== EGK_11810 Cystatin fetuin-B-type domain-containing protein, Macaca mulatta ==

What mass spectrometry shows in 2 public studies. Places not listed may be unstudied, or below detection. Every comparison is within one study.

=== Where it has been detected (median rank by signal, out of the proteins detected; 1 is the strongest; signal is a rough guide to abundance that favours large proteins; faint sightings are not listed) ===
aqueous humor; rank 71 of 170 (1 study)

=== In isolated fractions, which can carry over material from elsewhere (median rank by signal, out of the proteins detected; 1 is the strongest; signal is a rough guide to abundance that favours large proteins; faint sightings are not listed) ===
blood plasma, depleted of abundant proteins; rank 55 of 300 (1 study)

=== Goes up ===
rejection ongoing vs surviving non-rejected graft — aqueous humor of rhesus macaques with porcine corneal xenografts — 2.1x (n=5)